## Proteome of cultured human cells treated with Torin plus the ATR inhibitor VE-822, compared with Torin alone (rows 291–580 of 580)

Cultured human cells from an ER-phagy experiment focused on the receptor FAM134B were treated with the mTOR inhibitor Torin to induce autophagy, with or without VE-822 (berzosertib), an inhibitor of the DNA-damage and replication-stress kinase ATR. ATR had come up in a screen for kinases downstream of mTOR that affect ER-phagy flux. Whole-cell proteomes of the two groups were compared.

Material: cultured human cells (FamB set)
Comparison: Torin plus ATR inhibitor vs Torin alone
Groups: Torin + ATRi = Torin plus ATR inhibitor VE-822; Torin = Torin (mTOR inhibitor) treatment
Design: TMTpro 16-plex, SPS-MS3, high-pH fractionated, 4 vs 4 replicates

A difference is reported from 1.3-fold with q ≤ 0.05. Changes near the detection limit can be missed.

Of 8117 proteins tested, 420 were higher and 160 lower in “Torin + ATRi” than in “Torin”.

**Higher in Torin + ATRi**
PLA2G4C Cytosolic phospholipase A2 gamma; 1.7×, 4/4 agree
RAB11FIP4 Rab11 family-interacting protein 4; 1.7×, 4/4 agree
FRY Protein furry homolog; 1.7×, 4/4 agree
CTSB Cathepsin B; 1.7×, 4/4 agree
RAB3IL1 Guanine nucleotide exchange factor for Rab-3A; 1.7×, 4/4 agree
TTYH2 Protein tweety homolog 2; 1.6×, 4/4 agree
TAP1 Antigen peptide transporter 1; 1.6×, 4/4 agree
SOAT1 Sterol O-acyltransferase 1; 1.6×, 4/4 agree
IGFBP7 Insulin-like growth factor-binding protein 7; 1.6×, 4/4 agree
AGPAT5 1-acyl-sn-glycerol-3-phosphate acyltransferase epsilon; 1.6×, 4/4 agree
ABHD17B Alpha/beta hydrolase domain-containing protein 17B; 1.6×, 4/4 agree
LGALS8 Galectin-8; 1.6×, 4/4 agree
OSTM1 Osteopetrosis-associated transmembrane protein 1; 1.6×, 4/4 agree
HSD17B7 3-keto-steroid reductase/17-beta-hydroxysteroid dehydrogenase 7; 1.6×, 4/4 agree
SEC14L1 SEC14-like protein 1; 1.6×, 4/4 agree
TNFRSF12A Tumor necrosis factor receptor superfamily member 12A; 1.6×, 4/4 agree
GPAT4 Glycerol-3-phosphate acyltransferase 4; 1.6×, 4/4 agree
STX3 Syntaxin-3; 1.6×, 4/4 agree
DHCR7 7-dehydrocholesterol reductase; 1.6×, 4/4 agree
CSF2RA Granulocyte-macrophage colony-stimulating factor receptor subunit alpha; 1.6×, 4/4 agree
IGF2R Cation-independent mannose-6-phosphate receptor; 1.6×, 4/4 agree
GNPTG N-acetylglucosamine-1-phosphotransferase subunit gamma; 1.6×, 4/4 agree
EDIL3 EGF-like repeat and discoidin I-like domain-containing protein 3; 1.6×, 4/4 agree
TMEM192 Transmembrane protein 192; 1.6×, 4/4 agree
CYP20A1 Cytochrome P450 20A1; 1.6×, 4/4 agree
PI4K2A Phosphatidylinositol 4-kinase type 2-alpha; 1.6×, 4/4 agree
POR NADPH--cytochrome P450 reductase; 1.6×, 4/4 agree
SEC62 Translocation protein SEC62; 1.6×, 4/4 agree
RAB32 Ras-related protein Rab-32; 1.6×, 4/4 agree
ITGB8 Integrin beta-8; 1.6×, 4/4 agree
DEF8 Differentially expressed in FDCP 8 homolog; 1.6×, 4/4 agree
NUDT4 Diphosphoinositol polyphosphate phosphohydrolase 2; 1.6×, 4/4 agree
NPC1 NPC intracellular cholesterol transporter 1; 1.6×, 4/4 agree
GOLPH3L Golgi phosphoprotein 3-like; 1.6×, 4/4 agree
HBP1 HMG box-containing protein 1; 1.6×, 4/4 agree
HACD2 Very-long-chain (3R)-3-hydroxyacyl-CoA dehydratase 2; 1.6×, 4/4 agree
NEU1 Sialidase-1; 1.6×, 4/4 agree
SLC26A2 Sulfate transporter; 1.6×, 4/4 agree
EMC4 ER membrane protein complex subunit 4; 1.6×, 4/4 agree
AGA N(4)-(beta-N-acetylglucosaminyl)-L-asparaginase; 1.6×, 4/4 agree
GNPDA1 Glucosamine-6-phosphate deaminase 1; 1.6×, 4/4 agree
FLCN Folliculin; 1.6×, 4/4 agree
ZDHHC3 Palmitoyltransferase ZDHHC3; 1.6×, 4/4 agree
SNAPC1 snRNA-activating protein complex subunit 1; 1.6×, 4/4 agree
TPBG Trophoblast glycoprotein; 1.6×, 4/4 agree
RHOB Rho-related GTP-binding protein RhoB; 1.6×, 4/4 agree
SLC38A7 Sodium-coupled neutral amino acid transporter 7; 1.6×, 4/4 agree
ZFP90 Zinc finger protein 90 homolog; 1.6×, 4/4 agree
STBD1 Starch-binding domain-containing protein 1; 1.6×, 4/4 agree
MANBA Beta-mannosidase; 1.6×, 4/4 agree
EMC2 ER membrane protein complex subunit 2; 1.6×, 4/4 agree
ASB3 Ankyrin repeat and SOCS box protein 3; 1.6×, 4/4 agree
BCAP31 B-cell receptor-associated protein 31; 1.6×, 4/4 agree
GJA1 Gap junction alpha-1 protein; 1.6×, 4/4 agree
TRAF4 TNF receptor-associated factor 4; 1.6×, 4/4 agree
RAB39B Ras-related protein Rab-39B; 1.6×, 4/4 agree
TOM1 Target of Myb1 membrane trafficking protein; 1.6×, 4/4 agree
PCDHA12 Protocadherin alpha-12; 1.6×, 4/4 agree
LRRN1 Leucine-rich repeat neuronal protein 1; 1.6×, 4/4 agree
HSPA13 Heat shock 70 kDa protein 13; 1.6×, 4/4 agree
AHNAK2 Protein AHNAK2; 1.6×, 4/4 agree
LDLR Low-density lipoprotein receptor; 1.5×, 4/4 agree
DYSF Dysferlin; 1.5×, 4/4 agree
EPG5 Ectopic P granules protein 5 homolog; 1.5×, 4/4 agree
ARHGEF28 Rho guanine nucleotide exchange factor 28; 1.5×, 4/4 agree
SYPL2 Synaptophysin-like protein 2; 1.5×, 4/4 agree
FBXL2 F-box/LRR-repeat protein 2; 1.5×, 4/4 agree
CLCN5 H(+)/Cl(-) exchange transporter 5; 1.5×, 4/4 agree
ALG11 GDP-Man:Man(3)GlcNAc(2)-PP-Dol alpha-1,2-mannosyltransferase; 1.5×, 4/4 agree
APH1A Gamma-secretase subunit APH-1A; 1.5×, 4/4 agree
NEMP1 Nuclear envelope integral membrane protein 1; 1.5×, 4/4 agree
SYVN1 E3 ubiquitin-protein ligase synoviolin; 1.5×, 4/4 agree
ALG1 Chitobiosyldiphosphodolichol beta-mannosyltransferase; 1.5×, 4/4 agree
ERLEC1 Endoplasmic reticulum lectin 1; 1.5×, 4/4 agree
OSMR Oncostatin-M-specific receptor subunit beta; 1.5×, 4/4 agree
SEL1L Protein sel-1 homolog 1; 1.5×, 4/4 agree
WBP1L WW domain binding protein 1-like; 1.5×, 4/4 agree
RAB43 Ras-related protein Rab-43; 1.5×, 4/4 agree
BMPR2 Bone morphogenetic protein receptor type-2; 1.5×, 4/4 agree
OSBPL8 Oxysterol-binding protein-related protein 8; 1.5×, 4/4 agree
TSPAN6 Tetraspanin-6; 1.5×, 4/4 agree
TNIP1 TNFAIP3-interacting protein 1; 1.5×, 4/4 agree
M6PR Cation-dependent mannose-6-phosphate receptor; 1.5×, 4/4 agree
CRACD Capping protein-inhibiting regulator of actin dynamics; 1.5×, 4/4 agree
PIGQ Phosphatidylinositol N-acetylglucosaminyltransferase subunit Q; 1.5×, 4/4 agree
ANO10 Anoctamin-10; 1.5×, 4/4 agree
MYORG Myogenesis-regulating glycosidase; 1.5×, 4/4 agree
MAP3K1 Mitogen-activated protein kinase kinase kinase 1; 1.5×, 4/4 agree
GDPD1 Lysophospholipase D GDPD1; 1.5×, 4/4 agree
FYCO1 FYVE and coiled-coil domain-containing protein 1; 1.5×, 4/4 agree
TMX2 Thioredoxin-related transmembrane protein 2; 1.5×, 4/4 agree
CYP51A1 Lanosterol 14-alpha demethylase; 1.5×, 4/4 agree
EPHX1 Epoxide hydrolase 1; 1.5×, 4/4 agree
FAM210A Protein FAM210A; 1.5×, 4/4 agree
ABHD6 Monoacylglycerol lipase ABHD6; 1.5×, 4/4 agree
TM9SF1 Transmembrane 9 superfamily member 1; 1.5×, 4/4 agree
AMDHD2 N-acetylglucosamine-6-phosphate deacetylase; 1.5×, 4/4 agree
ANKRD1 Ankyrin repeat domain-containing protein 1; 1.5×, 4/4 agree
TTYH3 Protein tweety homolog 3; 1.5×, 4/4 agree
SLC25A30 Kidney mitochondrial carrier protein 1; 1.5×, 4/4 agree
ILVBL 2-hydroxyacyl-CoA lyase 2; 1.5×, 4/4 agree
CLCN3 H(+)/Cl(-) exchange transporter 3; 1.5×, 4/4 agree
SPRED2 Sprouty-related, EVH1 domain-containing protein 2; 1.5×, 4/4 agree
INAVA Innate immunity activator protein; 1.5×, 4/4 agree
NEO1 Neogenin; 1.5×, 4/4 agree
CTSD Cathepsin D; 1.5×, 4/4 agree
LCLAT1 Lysocardiolipin acyltransferase 1; 1.5×, 4/4 agree
ZCCHC14 Zinc finger CCHC domain-containing protein 14; 1.5×, 4/4 agree
KCNN4 Intermediate conductance calcium-activated potassium channel protein 4; 1.5×, 4/4 agree
ATG2A Autophagy-related protein 2 homolog A; 1.5×, 4/4 agree
REEP5 Receptor expression-enhancing protein 5; 1.5×, 4/4 agree
POGLUT1 Protein O-glucosyltransferase 1; 1.5×, 4/4 agree
FZD7 Frizzled-7; 1.5×, 4/4 agree
ATP6AP2 Renin receptor; 1.5×, 4/4 agree
CSTB Cystatin-B; 1.5×, 4/4 agree
HEXA Beta-hexosaminidase subunit alpha; 1.5×, 4/4 agree
RAB9A Ras-related protein Rab-9A; 1.5×, 4/4 agree
DSTYK Dual serine/threonine and tyrosine protein kinase; 1.5×, 4/4 agree
RAB31 Ras-related protein Rab-31; 1.5×, 4/4 agree
B4GALT4 Beta-1,4-galactosyltransferase 4; 1.5×, 4/4 agree
ATP7A Copper-transporting ATPase 1; 1.5×, 4/4 agree
TOLLIP Toll-interacting protein; 1.5×, 4/4 agree
WDR81 WD repeat-containing protein 81; 1.5×, 4/4 agree
GPAT3 Glycerol-3-phosphate acyltransferase 3; 1.5×, 4/4 agree
TAP2 Antigen peptide transporter 2; 1.5×, 4/4 agree
LPCAT1 Lysophosphatidylcholine acyltransferase 1; 1.5×, 4/4 agree
VMA12 Vacuolar ATPase assembly protein VMA12; 1.4×, 4/4 agree
ERP29 Endoplasmic reticulum resident protein 29; 1.4×, 4/4 agree
ALG2 Alpha-1,3/1,6-mannosyltransferase ALG2; 1.4×, 4/4 agree
RAB5B Ras-related protein Rab-5B; 1.4×, 4/4 agree
TMEM168 Transmembrane protein 168; 1.4×, 4/4 agree
LAMA1 Laminin subunit alpha-1; 1.4×, 4/4 agree
RDH11 Retinol dehydrogenase 11; 1.4×, 4/4 agree
SACM1L Phosphatidylinositol-3-phosphatase SAC1; 1.4×, 4/4 agree
PLBD2 Putative phospholipase B-like 2; 1.4×, 4/4 agree
TSPAN4 Tetraspanin-4; 1.4×, 4/4 agree
ZDHHC13 Palmitoyltransferase ZDHHC13; 1.4×, 4/4 agree
TUSC3 Dolichyl-diphosphooligosaccharide--protein glycosyltransferase subunit TUSC3; 1.4×, 4/4 agree
B3GLCT Beta-1,3-glucosyltransferase; 1.4×, 4/4 agree
ZMPSTE24 CAAX prenyl protease 1 homolog; 1.4×, 4/4 agree
CISD2 CDGSH iron-sulfur domain-containing protein 2; 1.4×, 4/4 agree
ESYT1 Extended synaptotagmin-1; 1.4×, 4/4 agree
FOXRED2 FAD-dependent oxidoreductase domain-containing protein 2; 1.4×, 4/4 agree
CLK1 Dual specificity protein kinase CLK1; 1.4×, 4/4 agree
MOSPD2 Motile sperm domain-containing protein 2; 1.4×, 4/4 agree
POMGNT2 Protein O-linked-mannose beta-1,4-N-acetylglucosaminyltransferase 2; 1.4×, 4/4 agree
KMT2E Inactive histone-lysine N-methyltransferase 2E; 1.4×, 4/4 agree
ATL2 Atlastin-2; 1.4×, 4/4 agree
IFIT3 Interferon-induced protein with tetratricopeptide repeats 3; 1.4×, 4/4 agree
VAT1 Synaptic vesicle membrane protein VAT-1 homolog; 1.4×, 4/4 agree
EMC1 ER membrane protein complex subunit 1; 1.4×, 4/4 agree
LAMP2 Lysosome-associated membrane glycoprotein 2; 1.4×, 4/4 agree
STX6 Syntaxin-6; 1.4×, 4/4 agree
GOLIM4 Golgi integral membrane protein 4; 1.4×, 4/4 agree
SAR1A Small COPII coat GTPase SAR1A; 1.4×, 4/4 agree
ATF3 Cyclic AMP-dependent transcription factor ATF-3; 1.4×, 4/4 agree
DGUOK Deoxyguanosine kinase, mitochondrial; 1.4×, 4/4 agree
SLC27A1 Long-chain fatty acid transport protein 1; 1.4×, 4/4 agree
AUP1 Lipid droplet-regulating VLDL assembly factor AUP1; 1.4×, 4/4 agree
RUSF1 RUS family member 1; 1.4×, 4/4 agree
ARHGAP23 Rho GTPase-activating protein 23; 1.4×, 4/4 agree
SPPL3 Signal peptide peptidase-like 3; 1.4×, 4/4 agree
SLC52A2 Solute carrier family 52, riboflavin transporter, member 2; 1.4×, 4/4 agree
RAB21 Ras-related protein Rab-21; 1.4×, 4/4 agree
GHDC GH3 domain-containing protein; 1.4×, 4/4 agree
CYSTM1 Cysteine-rich and transmembrane domain-containing protein 1; 1.4×, 4/4 agree
ERLIN2 Erlin-2; 1.4×, 4/4 agree
GBA1 Lysosomal acid glucosylceramidase; 1.4×, 4/4 agree
RPS19BP1 Active regulator of SIRT1; 1.4×, 4/4 agree
PFKFB2 6-phosphofructo-2-kinase/fructose-2,6-bisphosphatase 2; 1.4×, 4/4 agree
SLC35B2 Adenosine 3'-phospho 5'-phosphosulfate transporter 1; 1.4×, 4/4 agree
CLGN Calmegin; 1.4×, 4/4 agree
ATP6V0D1 V-type proton ATPase subunit d 1; 1.4×, 4/4 agree
RTN4R Reticulon-4 receptor; 1.4×, 4/4 agree
SAR1B Small COPII coat GTPase SAR1B; 1.4×, 4/4 agree
EOGT EGF domain-specific O-linked N-acetylglucosamine transferase; 1.4×, 4/4 agree
TMED7 Transmembrane emp24 domain-containing protein 7; 1.4×, 4/4 agree
LPIN2 Phosphatidate phosphatase LPIN2; 1.4×, 4/4 agree
KLHL5 Kelch-like protein 5; 1.4×, 4/4 agree
MGLL Monoglyceride lipase; 1.4×, 4/4 agree
SLC27A4 Long-chain fatty acid transport protein 4; 1.4×, 4/4 agree
AEBP1 Adipocyte enhancer-binding protein 1; 1.4×, 4/4 agree
LAMB2 Laminin subunit beta-2; 1.4×, 4/4 agree
HS1BP3 HCLS1-binding protein 3; 1.4×, 4/4 agree
CCN1 CCN family member 1; 1.4×, 4/4 agree
NAGLU Alpha-N-acetylglucosaminidase; 1.4×, 4/4 agree
GALNS N-acetylgalactosamine-6-sulfatase; 1.4×, 4/4 agree
RAB18 Ras-related protein Rab-18; 1.4×, 4/4 agree
HEXB Beta-hexosaminidase subunit beta; 1.4×, 4/4 agree
SREBF2 Sterol regulatory element-binding protein 2; 1.4×, 4/4 agree
SEC11A Signal peptidase complex catalytic subunit SEC11A; 1.4×, 4/4 agree
CYHR1 Cysteine and histidine-rich protein 1; 1.4×, 4/4 agree
CANX Calnexin; 1.4×, 4/4 agree
SNX16 Sorting nexin-16; 1.4×, 4/4 agree
CPD Carboxypeptidase D; 1.4×, 4/4 agree
TEX2 Testis-expressed protein 2; 1.4×, 4/4 agree
DAAM1 Disheveled-associated activator of morphogenesis 1; 1.4×, 4/4 agree
SLC33A1 Acetyl-coenzyme A transporter 1; 1.4×, 4/4 agree
NSDHL Sterol-4-alpha-carboxylate 3-dehydrogenase, decarboxylating; 1.4×, 4/4 agree
LNPK Endoplasmic reticulum junction formation protein lunapark; 1.4×, 4/4 agree
TIMP1 Metalloproteinase inhibitor 1; 1.4×, 4/4 agree
MACO1 Macoilin; 1.4×, 4/4 agree
CSGALNACT2 Chondroitin sulfate N-acetylgalactosaminyltransferase 2; 1.4×, 4/4 agree
SPPL2B Signal peptide peptidase-like 2B; 1.4×, 4/4 agree
SPTLC1 Serine palmitoyltransferase 1; 1.4×, 4/4 agree
GDAP2 Ganglioside-induced differentiation-associated protein 2; 1.4×, 4/4 agree
BMPR1A Bone morphogenetic protein receptor type-1A; 1.4×, 4/4 agree
ERO1A ERO1-like protein alpha; 1.4×, 4/4 agree
SLC30A1 Proton-coupled zinc antiporter SLC30A1; 1.4×, 4/4 agree
SOD2 Superoxide dismutase [Mn], mitochondrial; 1.4×, 4/4 agree
OSBP2 Oxysterol-binding protein 2; 1.4×, 4/4 agree
POGLUT2 Protein O-glucosyltransferase 2; 1.4×, 4/4 agree
DDR1 Epithelial discoidin domain-containing receptor 1; 1.4×, 4/4 agree
RETSAT All-trans-retinol 13,14-reductase; 1.4×, 4/4 agree
WFS1 Wolframin; 1.4×, 4/4 agree
MRPL52 Large ribosomal subunit protein mL52; 1.4×, 4/4 agree
VPS18 Vacuolar protein sorting-associated protein 18 homolog; 1.4×, 4/4 agree
SCAMP2 Secretory carrier-associated membrane protein 2; 1.4×, 4/4 agree
LAMP1 Lysosome-associated membrane glycoprotein 1; 1.4×, 4/4 agree
TOR1A Torsin-1A; 1.4×, 4/4 agree
MYDGF Myeloid-derived growth factor; 1.4×, 4/4 agree
UXS1 UDP-glucuronic acid decarboxylase 1; 1.4×, 4/4 agree
BNIP1 Vesicle transport protein SEC20; 1.4×, 4/4 agree
TMEM245 Transmembrane protein 245; 1.4×, 4/4 agree
UFSP2 Ufm1-specific protease 2; 1.3×, 4/4 agree
SPCS2 Signal peptidase complex subunit 2; 1.3×, 4/4 agree
SLC43A3 Equilibrative nucleobase transporter 1; 1.3×, 4/4 agree
SLC7A2 Cationic amino acid transporter 2; 1.3×, 4/4 agree
SPNS1 Protein spinster homolog 1; 1.3×, 4/4 agree
MGAT2 Alpha-1,6-mannosyl-glycoprotein 2-beta-N-acetylglucosaminyltransferase; 1.3×, 4/4 agree
GNS N-acetylglucosamine-6-sulfatase; 1.3×, 4/4 agree
SCARB1 Scavenger receptor class B member 1; 1.3×, 4/4 agree
ATL1 Atlastin-1; 1.3×, 4/4 agree
ATP1A3 Sodium/potassium-transporting ATPase subunit alpha-3; 1.3×, 4/4 agree
HSD17B12 Very-long-chain 3-oxoacyl-CoA reductase; 1.3×, 4/4 agree
ATP13A3 Polyamine-transporting ATPase 13A3; 1.3×, 4/4 agree
RETREG3 Reticulophagy regulator 3; 1.3×, 4/4 agree
CLN5 Bis(monoacylglycero)phosphate synthase CLN5; 1.3×, 4/4 agree
BLTP2 Bridge-like lipid transfer protein family member 2; 1.3×, 4/4 agree
ATP6V1E1 V-type proton ATPase subunit E 1; 1.3×, 4/4 agree
ASAH1 Acid ceramidase; 1.3×, 4/4 agree
TMEM120A Transmembrane protein 120A; 1.3×, 4/4 agree
PLPP2 Phospholipid phosphatase 2; 1.3×, 4/4 agree
B3GAT3 Galactosylgalactosylxylosylprotein 3-beta-glucuronosyltransferase 3; 1.3×, 4/4 agree
SMCR8 Guanine nucleotide exchange protein SMCR8; 1.3×, 4/4 agree
KIF13A Kinesin-like protein KIF13A; 1.3×, 4/4 agree
NCEH1 Neutral cholesterol ester hydrolase 1; 1.3×, 4/4 agree
CNTNAP1 Contactin-associated protein 1; 1.3×, 4/4 agree
MESD LRP chaperone MESD; 1.3×, 4/4 agree
ZC3H12C Probable ribonuclease ZC3H12C; 1.3×, 4/4 agree
COMT Catechol O-methyltransferase; 1.3×, 4/4 agree
LPCAT3 Lysophospholipid acyltransferase 5; 1.3×, 4/4 agree
SLC12A4 Solute carrier family 12 member 4; 1.3×, 4/4 agree
ENPP5 Ectonucleotide pyrophosphatase/phosphodiesterase family member 5; 1.3×, 4/4 agree
ACSL3 Fatty acid CoA ligase Acsl3; 1.3×, 4/4 agree
ZC3HC1 Zinc finger C3HC-type protein 1; 1.3×, 4/4 agree
SGPP1 Sphingosine-1-phosphate phosphatase 1; 1.3×, 4/4 agree
VAPA Vesicle-associated membrane protein-associated protein A; 1.3×, 4/4 agree
EMC3 ER membrane protein complex subunit 3; 1.3×, 4/4 agree
RMC1 Regulator of MON1-CCZ1 complex; 1.3×, 4/4 agree
IL17RA Interleukin-17 receptor A; 1.3×, 4/4 agree
DHRS7 Dehydrogenase/reductase SDR family member 7; 1.3×, 4/4 agree
LAMTOR1 Ragulator complex protein LAMTOR1; 1.3×, 4/4 agree
RINT1 RAD50-interacting protein 1; 1.3×, 4/4 agree
RAB22A Ras-related protein Rab-22A; 1.3×, 4/4 agree
ATP6V1C1 V-type proton ATPase subunit C 1; 1.3×, 4/4 agree
ATP6AP1 V-type proton ATPase subunit S1; 1.3×, 4/4 agree
AIFM2 Ferroptosis suppressor protein 1; 1.3×, 4/4 agree
WLS Protein wntless homolog; 1.3×, 4/4 agree
NOTCH2 Neurogenic locus notch homolog protein 2; 1.3×, 4/4 agree
ATG9A Autophagy-related protein 9A; 1.3×, 4/4 agree
OSBP Oxysterol-binding protein 1; 1.3×, 4/4 agree
DAGLB Diacylglycerol lipase-beta; 1.3×, 4/4 agree
ARMCX3 Armadillo repeat-containing X-linked protein 3; 1.3×, 4/4 agree
SEC22B Vesicle-trafficking protein SEC22b; 1.3×, 4/4 agree

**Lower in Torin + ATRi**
ULBP2 UL16-binding protein 2; 1.3×, 4/4 agree
ZNF593 Zinc finger protein 593; 1.3×, 4/4 agree
DNAJA1 DnaJ homolog subfamily A member 1; 1.3×, 4/4 agree
NES Nestin; 1.3×, 4/4 agree
BARD1 BRCA1-associated RING domain protein 1; 1.3×, 4/4 agree
SMAD5 Mothers against decapentaplegic homolog 5; 1.3×, 4/4 agree
PLCB1 1-phosphatidylinositol 4,5-bisphosphate phosphodiesterase beta-1; 1.3×, 4/4 agree
PARP10 Protein mono-ADP-ribosyltransferase PARP10; 1.3×, 4/4 agree
TRIM27 Zinc finger protein RFP; 1.3×, 4/4 agree
BRCA1 Breast cancer type 1 susceptibility protein; 1.3×, 4/4 agree
KIF11 Kinesin-like protein KIF11; 1.3×, 4/4 agree
PALLD Palladin; 1.3×, 4/4 agree
MRTFA Myocardin-related transcription factor A; 1.3×, 4/4 agree
STAU2 Double-stranded RNA-binding protein Staufen homolog 2; 1.3×, 4/4 agree
TARBP2 RISC-loading complex subunit TARBP2; 1.3×, 4/4 agree